**SCL30A – Serine/arginine-rich SC35-like splicing factor SCL30A in Arabidopsis thaliana**

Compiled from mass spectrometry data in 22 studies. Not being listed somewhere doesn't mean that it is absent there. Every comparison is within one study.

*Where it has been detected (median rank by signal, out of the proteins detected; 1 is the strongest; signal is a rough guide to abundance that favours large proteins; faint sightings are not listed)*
mature pollen: #1300 of 3700 (1 study)
root: #1900 of 7100 (4 studies, 1200 to 3900)
embryo: #1000 of 1900 (1 study)
seedling: #2100 of 4900 (7 studies, 1600 to 2700)
shoot: #2800 of 6000 (3 studies, 1200 to 4200)
seed: #4000 of 7800 (1 study)

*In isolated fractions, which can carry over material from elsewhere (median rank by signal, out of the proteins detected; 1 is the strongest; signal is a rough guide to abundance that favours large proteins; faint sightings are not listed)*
inflorescence, nuclei-enriched extract: #880 of 3200 (1 study)

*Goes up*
whole seedlings of Arabidopsis thaliana Col-0 grown 3 days in the dark | 24 h white light vs 0 h (etiolated) | 1.5-fold (n=3)
whole seedlings of Arabidopsis thaliana Col-0 grown 3 days in the dark | 48 h white light vs 0 h (etiolated) | 2.3-fold (n=3)
whole seedlings of Arabidopsis thaliana Col-0 grown 3 days in the dark | 72 h white light vs 0 h (etiolated) | 2.5-fold (n=3)
whole seedlings of Arabidopsis thaliana Col-0 grown 3 days in the dark | 96 h white light vs 0 h (etiolated) | 2.1-fold (n=3)

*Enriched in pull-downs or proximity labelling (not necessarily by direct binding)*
streptavidin pull-downs from biotin-treated 7-day-old Arabidopsis thaliana seedlings | GBPL3-TurboID-3HA pull-down vs wild-type control pull-down | quantified only in GBPL3 bait (n=2)
formaldehyde-crosslinked seedlings of Arabidopsis thaliana, snRNA pull-downs with biotinylated antisense oligonucleotides | U1 snRNA pull-down vs lacZ control oligonucleotide | quantified only in U1 snRNA (n=3)
streptavidin pull-downs from 10-day-old Arabidopsis thaliana seedlings | ACINUS-TurboID vs TurboID-YFP control | 6.1-fold (n=3)
streptavidin pull-downs from 10-day-old Arabidopsis thaliana seedlings | PININ-TurboID vs TurboID-YFP control | 4.7-fold (n=3)
streptavidin pull-downs from 10-day-old Arabidopsis thaliana seedlings | SR45-TurboID vs TurboID-YFP control | 7.7-fold (n=3)
streptavidin pull-downs from one-week-old Arabidopsis thaliana seedlings | CRWN1-TurboID pull-down vs wild-type control | quantified only in CRWN1 bait (n=3)
streptavidin pull-downs from biotin-treated Arabidopsis thaliana seedlings expressing TurboID fusions | RSB-TurboID pull-down vs YFP-TurboID control | 4.7-fold (n=3)

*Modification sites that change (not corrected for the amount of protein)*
S227 phosphorylation (Q9LHP2): Arabidopsis thaliana suspension cell cultures | phosphate vs phosphite | 3.8-fold lower (n=3)
S235 phosphorylation (Q9LHP2): Arabidopsis thaliana suspension cell cultures | phosphate vs phosphate-starved | 20-fold lower (n=4)
S235 phosphorylation (Q9LHP2): Arabidopsis thaliana suspension cell cultures | phosphate vs phosphite | 14-fold lower (n=3)
S243 phosphorylation (Q9LHP2): Arabidopsis thaliana suspension cell cultures | phosphate vs phosphate-starved | 13-fold lower (n=4)
S243 phosphorylation (Q9LHP2): Arabidopsis thaliana suspension cell cultures | phosphate vs phosphite | 10-fold lower (n=3)